Title: nuoE (NADH-quinone oxidoreductase subunit E), Escherichia coli [P0AFD1]

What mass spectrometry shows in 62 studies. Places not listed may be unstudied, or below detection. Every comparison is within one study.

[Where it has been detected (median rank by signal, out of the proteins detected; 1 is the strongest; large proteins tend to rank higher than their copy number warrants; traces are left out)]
- cultured cells (Escherichia coli with Escherichia virus T7)	rank 380 of 2700 (1 study)
- cultured cells (Escherichia coli with Escherichia phage hildybeyeler)	rank 660 of 2400 (1 study)
- cultured cells (Escherichia coli with Piromyces finnis)	rank 600 of 1600 (1 study)
- cultured cells	rank 660 of 1800 (51 studies, middle half 580 to 820)
- biofilm	rank 890 of 2100 (2 studies, 540 to 1200)
- adhered cells	rank 690 of 1000 (1 study)

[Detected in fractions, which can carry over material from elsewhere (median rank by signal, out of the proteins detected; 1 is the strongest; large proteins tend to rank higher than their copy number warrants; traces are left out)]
- cultured cells, insoluble fraction	rank 360 of 2000 (2 studies, 180 to 530)
- cultured cells, soluble high molecular weight fraction	rank 520 of 1800 (1 study)

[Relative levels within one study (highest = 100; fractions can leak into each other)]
- fractions of cultured cells: Tris/Triton X-100-soluble fraction 100, Tris-soluble fraction 14, Tris/SDS-soluble fraction 14

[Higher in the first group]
- periplasmic hGH production (OmpA signal peptide) vs empty vector [Escherichia coli W3110 Δrha cells carrying a rhamnose-inducible expression vector, grown in LB]: 2.6× (n=3)
- aerobic vs anaerobic growth, wild type [Escherichia coli K-12 MG1655 cells grown in MOPS glucose minimal medium]: 1.7× (n=3)
- exponential phase vs lag phase [Escherichia coli K-12 DH5α cells grown in M9LB medium]: 1.7× (n=3)
- exponential phase vs lag phase [OOPS interphase (protein-RNA adducts) from UV-cross-linked Escherichia coli K-12 DH5α cells grown in M9LB medium]: 1.5× (n=3)
- tusA deletion vs wild type [Escherichia coli BW25113 cells grown anaerobically in LB with nitrate]: 2.2× (n=3)
- mnmA deletion vs wild type [Escherichia coli BW25113 cells grown anaerobically in LB with nitrate]: 1.8× (n=3)
- glucose plus casamino acids vs glucose only, strain LY177 [Escherichia coli cells grown in M9 minimal medium]: 1.6× (n=3)
- EPEC-0 infection (2 h) vs uninfected [human SNU-C5 colorectal cancer cells]: 7.8× (n=2)
- EPEC-1 infection (2 h) vs uninfected [human SNU-C5 colorectal cancer cells]: 44× (n=2)
- EPEC-2 infection (2 h) vs uninfected [human SNU-C5 colorectal cancer cells]: 32× (n=2)
- EPEC-1 TirAA infection (2 h) vs uninfected [human SNU-C5 colorectal cancer cells]: 49× (n=2)

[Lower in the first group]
- L31 deletion vs wild type [Escherichia coli K-12 MG1655 cells]: 1.5× (n=3)
- valine added vs no addition, editing-deficient IleRS with clpB deletion [Escherichia coli K-12 cells]: 1.6× (n=4)
- norvaline added vs no addition, editing-deficient IleRS with clpB deletion [Escherichia coli K-12 cells]: 1.6× (n=4)
- nanopillar surface NW-850-5 vs smooth titanium control surface [Escherichia coli K12 cells recovered from titanium discs after 24 h]: 1.9× (n=3)
- fur deletion vs wild type, anaerobic growth [uropathogenic Escherichia coli CFT073 cells grown in MOPS glucose minimal medium]: 3.1× (n=3)
- fur deletion vs wild type, anaerobic growth [Escherichia coli K-12 MG1655 cells grown in MOPS glucose minimal medium]: 3.1× (n=3)
- fur deletion vs wild type, aerobic growth [Escherichia coli K-12 MG1655 cells grown in MOPS glucose minimal medium]: 4.1× (n=3)
- 90 min outgrowth vs stationary phase (0 min) [Escherichia coli K-12 cells growing in LB]: 2× (n=2)
- early stationary phase vs exponential phase [Escherichia coli K-12 DH5α cells grown in M9LB medium]: 2.4× (n=3)
- early stationary phase vs exponential phase [OOPS interphase (protein-RNA adducts) from UV-cross-linked Escherichia coli K-12 DH5α cells grown in M9LB medium]: 2× (n=3)
- hfq deletion vs wild type [Escherichia coli K-12 MG1655 cells grown in Gutnick minimal medium and nitrogen-starved for 24 h]: 1.7× (n=3)
- 2,2'-dipyridyl (iron chelation) vs no chelator, in tusA deletion [Escherichia coli BW25113 cells grown anaerobically in LB with nitrate]: 2× (n=3)

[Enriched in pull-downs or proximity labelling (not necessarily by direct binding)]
- DXPS-ABP 1 adduct pull-down vs biotin control [pull-downs from Escherichia coli MG1655 lysate with immobilized DXPS-ABP 1 adducts]: 4.7× (n=3, technical repeats)

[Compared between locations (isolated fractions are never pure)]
- Tris/Triton X-100-soluble fraction vs Tris-soluble fraction [Escherichia coli K-12 MG1655 cells grown in LB to early stationary phase]: 9.7× higher (n=3)